## Protein content of Clostridioides difficile strain 630 spores (1 to 278 of 1115)

Spores of the reference strain Clostridioides difficile 630 were purified and their total protein was extracted and digested for shotgun proteomics. C. difficile is a strictly anaerobic gut pathogen whose oxygen-resistant spores transmit infection. The spore is wrapped in a proteinaceous coat and an outer exosporium that protect it against chemical and physical stress. This sample comes from a study of CotL, a coat protein needed for assembling these outer layers.

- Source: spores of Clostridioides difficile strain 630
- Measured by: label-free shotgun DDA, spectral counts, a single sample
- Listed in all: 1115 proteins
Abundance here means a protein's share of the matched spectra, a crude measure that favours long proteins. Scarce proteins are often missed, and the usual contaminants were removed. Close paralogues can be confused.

- BN1095_710013 Uncharacterized protein  15000 ppm
- porA_2 Pyruvate:ferredoxin oxidoreductase  15000 ppm
- acdB Acyl-CoA dehydrogenase, short-chain specific  9600 ppm
- lysN 2-aminoadipate transaminase  9600 ppm
- chiA1 Peroxiredoxin  7200 ppm
- fprA1 Oxidoreductase  7000 ppm
- hadA (R)-2-hydroxy-4-methylpentanoate CoA-transferase  6500 ppm
- KRM00_000459 Cell wall hydrolase  6300 ppm
- pflB Formate acetyltransferase  5800 ppm
- KRQ00_000502 Aminotransferase  5700 ppm
- etfB_1 Electron transfer flavoprotein small subunit  5700 ppm
- rpoC DNA-directed RNA polymerase subunit beta'  5700 ppm
- adhE Aldehyde-alcohol dehydrogenase  5700 ppm
- hadC (R)-2-hydroxyisocaproyl-CoA dehydratase beta subunit  5400 ppm
- acdA Acyl-CoA dehydrogenase  5300 ppm
- pyrK_2 Ferredoxin-NADP(+) reductase subunit alpha  5200 ppm
- rpoB DNA-directed RNA polymerase subunit beta  5100 ppm
- vorB 2-ketoisovalerate ferredoxin reductase  4600 ppm
- hadB (R)-2-hydroxyisocaproyl-CoA dehydratase alpha subunit  4600 ppm
- tuf_2 Elongation factor Tu  4500 ppm
- ppdK Pyruvate, phosphate dikinase  4500 ppm
- pflD Trans-4-hydroxy-L-proline dehydratase  4300 ppm
- ileS Isoleucine--tRNA ligase  4300 ppm
- purL Phosphoribosylformylglycinamidine synthase  4200 ppm
- fusA1 Elongation factor G (EF-G)  4100 ppm
- ldhA D-2-hydroxyacid dehydrogenase (NAD(+))  4000 ppm
- spoIVA Stage IV sporulation protein A  4000 ppm
- clpC ATP-dependent Clp protease ATP-binding subunit  3900 ppm
- BN1095_1300077 YmaF family  3900 ppm
- fusA Elongation factor G  3900 ppm
- KRQ00_004024 Anaerobic ribonucleoside triphosphate reductase  3800 ppm
- proS_1 Proline--tRNA ligase  3800 ppm
- KRQ00_003347 endopeptidase La  3500 ppm
- sbcC Nuclease SbcCD subunit C  3500 ppm
- iorA Indolepyruvate oxidoreductase subunit IorA  3500 ppm
- aspB Putative glutamate synthase  3400 ppm
- cooS_2 Carbon monoxide dehydrogenase  3400 ppm
- pycA Pyruvate carboxylase  3400 ppm
- BN1095_440024 Putative pyridoxal phosphate-dependent transferase  3300 ppm
- ppaC inorganic diphosphatase  3300 ppm
- cooS1_1 Carbon monoxide dehydrogenase  3100 ppm
- valS Valine--tRNA ligase  3000 ppm
- ackA Acetate kinase  2900 ppm
- gltB Oxidative stress glutamate synthase  2800 ppm
- nqo1 Iron-only hydrogenase,electron-transferring subunit HymB-like  2800 ppm
- secA Protein translocase subunit SecA  2800 ppm
- htpG Heat shock protein 90  2800 ppm
- thrC Threonine synthase  2800 ppm
- carB_1 Carbamoyl phosphate synthase large chain  2800 ppm
- gyrA DNA gyrase subunit A  2700 ppm
- ptb Phosphate acetyltransferase  2700 ppm
- glyS Glycine--tRNA ligase beta subunit  2600 ppm
- atpD_2 ATP synthase subunit beta  2600 ppm
- polA DNA polymerase I  2600 ppm
- infB Translation initiation factor IF-2  2600 ppm
- SAMEA1402366_02212 Domain of uncharacterized function (DUF2935)  2500 ppm
- buk Probable butyrate kinase  2500 ppm
- spoVD Penicillin-binding protein  2500 ppm
- sucD Aldehyde dehydrogenase family protein  2400 ppm
- SAMEA1402366_01238 ATP/GTP-binding protein  2400 ppm
- glmS Glutamine--fructose-6-phosphate aminotransferase [isomerizing]  2400 ppm
- secA_3 Protein translocase subunit SecA  2400 ppm
- fprA Anaerobic nitric oxide reductase flavorubredoxin (FlRd) (FlavoRb)  2400 ppm
- porB_2 2-oxoglutarate oxidoreductase  2400 ppm
- groEL Chaperonin GroEL  2400 ppm
- gluD NAD-specific glutamate dehydrogenase  2300 ppm
- gcvTPA Multifunctional fusion protein  2300 ppm
- guaA GMP synthase [glutamine-hydrolyzing]  2300 ppm
- dnaK Chaperone protein DnaK  2300 ppm
- glyA_3 Serine hydroxymethyltransferase  2300 ppm
- metG Methionine--tRNA ligase  2300 ppm
- rnfC Ion-translocating oxidoreductase complex subunit C  2300 ppm
- alaS Alanine--tRNA ligase  2300 ppm
- lon1 Lon protease  2300 ppm
- iscS2 Cysteine desulfurase IscS  2300 ppm
- NCTC13307_03603 Uncharacterized protein  2300 ppm
- pgm Phosphoglucomutase  2300 ppm
- NCTC13307_02391 Cell surface protein  2200 ppm
- cdeC Exosporium morphogenetic protein CdeC  2200 ppm
- SAMEA1402399_03990 ATP-binding protein  2200 ppm
- pepD Cytosol non-specific dipeptidase  2100 ppm
- KRQ00_000413 Aminopeptidase P family protein  2100 ppm
- aspS Aspartate--tRNA ligase  2100 ppm
- cotA Spore outer coat layer protein CotA  2100 ppm
- BN1095_450028 Nitroreductase family  2100 ppm
- atpA_1 V-type ATP synthase alpha chain  2100 ppm
- mfd Transcription-repair-coupling factor  2100 ppm
- BN1095_480044 Putative universal stress protein  2100 ppm
- murE UDP-N-acetylmuramoyl-L-alanyl-D-glutamate--2,6-diaminopimelate ligase  2100 ppm
- hemD uroporphyrinogen-III C-methyltransferase  2100 ppm
- KRQ00_003296 Nucleoside kinase  2000 ppm
- rny Ribonuclease Y  2000 ppm
- rbr3A_2 NADH peroxidase  2000 ppm
- rnjA Ribonuclease J  2000 ppm
- mmgA Acetyl-CoA acetyltransferase  1900 ppm
- dacF_1 serine-type D-Ala-D-Ala carboxypeptidase  1900 ppm
- rnfB Ion-translocating oxidoreductase complex subunit B  1900 ppm
- cotJC Component of the inner spore coat  1900 ppm
- pnp Polyribonucleotide nucleotidyltransferase  1900 ppm
- acsD Acetyl-CoA decarbonylase/synthase complex subunit delta  1900 ppm
- yhdR Aminotransferase  1900 ppm
- nrdE Vitamin B12-dependent ribonucleotide reductase  1900 ppm
- BN1096_790103 Putative transcriptional regulator  1900 ppm
- pheT_2 Phenylalanine--tRNA ligase beta subunit  1900 ppm
- npr Coenzyme A disulfide reductase (CoA-disulfide reductase) (CoADR)  1900 ppm
- murC UDP-N-acetylmuramate--L-alanine ligase  1800 ppm
- grdB Glycine reductase complex selenoprotein B  1800 ppm
- nroR Oxidoreductase, NAD/FAD binding subunit  1800 ppm
- KRQ00_002466 Cell wall-binding protein Cwp2  1800 ppm
- yqfL Putative pyruvate, phosphate dikinase regulatory protein  1800 ppm
- treA Trehalose-6-phosphate hydrolase  1800 ppm
- accC Biotin carboxylase  1800 ppm
- prdC Electron transfer protein  1800 ppm
- rpsC Small ribosomal subunit protein uS3  1800 ppm
- BN1095_210218 Ferredoxin  1800 ppm
- thiG Thiazole synthase  1800 ppm
- A0A069AKD8 PTS system, IIabc component  1800 ppm
- yheS_1 ABC efflux transporter (ATP-binding protein)  1800 ppm
- aspC_1 Aminotransferase  1800 ppm
- BN1095_620003 M16 family peptidase  1800 ppm
- glmU Bifunctional protein GlmU  1700 ppm
- asd2 Aspartate-semialdehyde dehydrogenase  1700 ppm
- aroF 3-deoxy-7-phosphoheptulonate synthase  1700 ppm
- ssb_1 Helix-destabilizing protein  1700 ppm
- acsC Acetyl-CoA decarbonylase/synthase complex subunit gamma  1700 ppm
- codY Global transcriptional regulator CodY  1700 ppm
- dapA_2 4-hydroxy-tetrahydrodipicolinate synthase  1700 ppm
- cat2 4-hydroxybutyrate CoA-transferase  1700 ppm
- KRQ00_003653 4Fe-4S dicluster domain-containing protein  1600 ppm
- KRM00_002742 Probable nitronate monooxygenase  1600 ppm
- iorB Indolepyruvate oxidoreductase subunit beta  1600 ppm
- BN1096_620116 Putative CoA enzyme activase  1600 ppm
- gyrB DNA gyrase subunit B  1600 ppm
- thiH Radical SAM-superfamily protein  1600 ppm
- ytlA Putative binding protein ytlA  1600 ppm
- KRQ00_000892 L-threonine dehydratase catabolic TdcB  1600 ppm
- rbr1_1 NADH peroxidase  1600 ppm
- rnr Ribonuclease R  1600 ppm
- ddl D-alanine--D-alanine ligase  1600 ppm
- grdC Glycine/sarcosine/betaine reductase complex component C subunit beta  1600 ppm
- BN1095_310042 Coenzyme F420-0:L-glutamate ligase  1600 ppm
- thrZ Threonine--tRNA ligase  1600 ppm
- KRQ00_001116 PepSY domain-containing protein  1600 ppm
- hndD Iron hydrogenase small subunit  1600 ppm
- argS Arginine--tRNA ligase  1600 ppm
- ftsH ATP-dependent zinc metalloprotease FtsH  1600 ppm
- cysS Cysteine--tRNA ligase  1600 ppm
- mreB Cell shape-determining protein MreB  1500 ppm
- rplC Large ribosomal subunit protein uL3  1500 ppm
- bclA1 Collagen triple helix repeat (20 copies)  1500 ppm
- hadI 2-hydroxyisocaproyl-CoA dehydratase activator  1500 ppm
- grdE Glycine reductase complex component B subunits alpha and beta  1500 ppm
- SAMEA1402399_03991 G domain-containing protein  1500 ppm
- thiC Phosphomethylpyrimidine synthase  1500 ppm
- recA Protein RecA  1500 ppm
- proS Proline--tRNA ligase  1500 ppm
- asnC Asparagine--tRNA ligase  1500 ppm
- KRQ00_003658 UPF0371 protein KRQ00_003658  1500 ppm
- selB Selenocysteine-specific elongation factor  1500 ppm
- mmgB 3-hydroxybutyryl-CoA dehydrogenase  1400 ppm
- glnS Glutamine--tRNA ligase  1400 ppm
- trxB Thioredoxin reductase  1400 ppm
- BN1095_330154 Putative radical SAM superfamily lipoprotein  1400 ppm
- yloV DAK2 domain-containing protein  1400 ppm
- ydcI Putative RNA helicase  1400 ppm
- oppA ABC transporter oligopeptide-family extracellular solute-binding protein  1400 ppm
- 4hbD 4-hydroxybutyrate dehydrogenase (4-hydroxybutanoate:NAD+ oxidoreductase)  1400 ppm
- KRQ00_002674 Glycosyltransferase family 2 protein  1400 ppm
- cbiK Sirohydrochlorin cobaltochelatase  1400 ppm
- lysS Lysine--tRNA ligase  1400 ppm
- eno Enolase  1400 ppm
- spo0A Stage 0 sporulation protein A homolog  1400 ppm
- NCTC13307_01663 Nuclease-like protein  1400 ppm
- dnaE DNA polymerase III subunit alpha  1400 ppm
- rsbP Sporulation stage II, protein E  1400 ppm
- rpoA DNA-directed RNA polymerase subunit alpha  1400 ppm
- ygcB CRISPR-associated endonuclease/helicase Cas3  1400 ppm
- cotJC1 Manganese catalase family protein  1400 ppm
- rplA Large ribosomal subunit protein uL1  1400 ppm
- gcvPB Probable glycine dehydrogenase (decarboxylating) subunit 2  1400 ppm
- accA Acetyl-coenzyme A carboxylase carboxyl transferase subunit alpha  1400 ppm
- fba Fructose-1,6-bisphosphate aldolase  1400 ppm
- gpsA Glycerol-3-phosphate dehydrogenase  1300 ppm
- aspC Aminotransferase  1300 ppm
- rpsB Small ribosomal subunit protein uS2  1300 ppm
- BN1095_630044 Alanine--glyoxylate aminotransferase family protein  1300 ppm
- BN1095_430003 GTP cyclohydrolase 1 type 2 homolog  1300 ppm
- murAA UDP-N-acetylglucosamine 1-carboxyvinyltransferase  1300 ppm
- rpsH Small ribosomal subunit protein uS8  1300 ppm
- cdhC CO-methylating acetyl-CoA synthase  1300 ppm
- KRM00_003643 Aminotransferase class III-fold pyridoxal phosphate-dependent enzyme  1300 ppm
- tyrS Tyrosine--tRNA ligase  1300 ppm
- KRM00_002778 Aminotransferase  1300 ppm
- KRQ00_000751 M18 family aminopeptidase  1300 ppm
- KRQ00_003308 Lipoprotein  1300 ppm
- prdA D-proline reductase (Dithiol) proprotein PrdA  1300 ppm
- KRQ00_000179 M20 family metallo-hydrolase  1300 ppm
- BN1095_630046 DUF1015 domain-containing protein  1300 ppm
- glgA Glycogen synthase  1300 ppm
- feoB_2 Ferrous iron transport protein B  1300 ppm
- sleC Spore cortex-lytic enzyme pre-pro-form  1300 ppm
- KRM00_002302 Aminopeptidase P family protein  1300 ppm
- lepA Elongation factor 4  1300 ppm
- KRQ00_002661 Iron hydrogenase small subunit  1300 ppm
- BN1095_530034 DUF4132 domain-containing protein  1300 ppm
- purM Phosphoribosylformylglycinamidine cyclo-ligase  1300 ppm
- gap_2 Glyceraldehyde-3-phosphate dehydrogenase  1300 ppm
- KRQ00_002867 Sulfurtransferase  1300 ppm
- BN1095_20165 Peptidase dimerization domain protein  1300 ppm
- prdR Formate hydrogenlyase transcriptional activator  1300 ppm
- porC_3 2-oxoacid:acceptor oxidoreductase family protein  1300 ppm
- prs Ribose-phosphate pyrophosphokinase  1300 ppm
- thiD Hydroxymethylpyrimidine/phosphomethylpyrimidine kinase  1300 ppm
- BN1095_310104 N-acetylmuramoyl-L-alanine amidase  1300 ppm
- metK S-adenosylmethionine synthase  1300 ppm
- glpK_1 Glycerol kinase  1200 ppm
- BN1095_1300051 Methionine synthase  1200 ppm
- tsf Elongation factor Ts  1200 ppm
- prmA Ribosomal protein L11 methyltransferase  1200 ppm
- ymfH Putative peptidase, M16 family  1200 ppm
- ydiF ABC-type transport system, ATP-binding protein  1200 ppm
- thiH_2 Thiamine biosynthesis protein ThiH  1200 ppm
- hom_2 Homoserine dehydrogenase  1200 ppm
- pgk Phosphoglycerate kinase  1200 ppm
- pgcA_1 Phosphoglucomutase  1200 ppm
- gapA Glyceraldehyde-3-phosphate dehydrogenase  1200 ppm
- murD UDP-N-acetylmuramoylalanine--D-glutamate ligase  1200 ppm
- hydF [FeFe] hydrogenase H-cluster maturation GTPase HydF  1200 ppm
- pflD_2 Formate acetyltransferase (Pyruvate formate-lyase)  1200 ppm
- sufS_2 cysteine desulfurase  1200 ppm
- mreB_2 Cell shape-determining protein MreB  1200 ppm
- l(1)G Isocitrate dehydrogenase NAD-dependent  1200 ppm
- KRQ00_000737 Amidohydrolase  1100 ppm
- BN1095_470055 B3/4 domain  1100 ppm
- mcsB Protein-arginine kinase  1100 ppm
- tsaD tRNA N6-adenosine threonylcarbamoyltransferase  1100 ppm
- KRM00_002966 Protein-ADP-ribose hydrolase  1100 ppm
- SAMEA1710456_02051 NUDIX family hydrolase  1100 ppm
- ccpN Control catabolite protein of gluconeogenesis  1100 ppm
- BN1095_630004 Band 7 domain-containing protein  1100 ppm
- clpB Chaperone protein ClpB  1100 ppm
- gtaB UTP--glucose-1-phosphate uridylyltransferase  1100 ppm
- ispG 4-hydroxy-3-methylbut-2-en-1-yl diphosphate synthase (flavodoxin)  1100 ppm
- dapG Aspartokinase  1100 ppm
- glmM Phosphoglucosamine mutase  1100 ppm
- KRQ00_002468 Cell wall-binding protein Cwp66  1100 ppm
- BN1095_310070 Putative membrane protein  1100 ppm
- mnmG tRNA uridine 5-carboxymethylaminomethyl modification enzyme MnmG  1100 ppm
- SAMEA1402366_02510 DUF4116 domain-containing protein  1100 ppm
- BN1095_330346 Molybdopterin molybdenumtransferase  1100 ppm
- KRM00_001406 Formate dehydrogenase H subunit alpha, selenocysteine-containing  1100 ppm
- BN1095_330204 N-acetylmuramoyl-L-alanine amidase  1100 ppm
- spoIIP Stage II sporulation protein P  1100 ppm
- accD Acetyl-coenzyme A carboxylase carboxyl transferase subunit beta  1100 ppm
- purA Adenylosuccinate synthetase  1100 ppm
- hcp Hydroxylamine reductase  1100 ppm
- dpaL_2 Diaminopropionate ammonia-lyase  1100 ppm
- SAMEA1402366_00755 FMN-binding protein  1100 ppm
- tyrB Pyridoxal phosphate-dependent transferase  1100 ppm
- pyrC Dihydroorotase  1100 ppm
- engA GTPase Der  1100 ppm
- purD Phosphoribosylamine--glycine ligase  1100 ppm
- glgD Glucose-1-phosphate adenylyltransferase  1100 ppm
- buk_1 Probable butyrate kinase  1100 ppm
- BN1095_1230021 Helicase  1100 ppm
- tpl Signal peptidase II  1000 ppm
- rplJ Large ribosomal subunit protein uL10  1000 ppm
- KRQ00_000522 Polysaccharide deacetylase family protein  1000 ppm
- KRM00_000277 Pyridoxamine 5'-phosphate oxidase family protein  1000 ppm
- dnaJ Chaperone protein DnaJ  1000 ppm
- amiC N-acetylmuramoyl-L-alanine amidase  1000 ppm
- dxs 1-deoxy-D-xylulose-5-phosphate synthase  1000 ppm
- fhs Formate--tetrahydrofolate ligase  1000 ppm
- cstA_2 Carbon starvation protein  1000 ppm
- rho Transcription termination factor Rho  1000 ppm
- ascD Iron-sulfur protein  1000 ppm
- KRQ00_002313 M1 family metallopeptidase  1000 ppm
- bfmBC Dihydrolipoyl dehydrogenase  1000 ppm

Fermentation enzymes rank highly, including pyruvate:ferredoxin oxidoreductase, formate acetyltransferase, the bifunctional aldehyde-alcohol dehydrogenase and the leucine Stickland reduction enzymes HadA, HadB, HadC and LdhA. These enzymes may be carried over from the mother cell into the dormant spore, but some may come from vegetative-cell debris in the preparation. The morphogenetic coat protein SpoIVA is also near the top, and because spectral counts favour long proteins, large enzymes such as the RNA polymerase subunits may rank higher than their molar amounts would justify.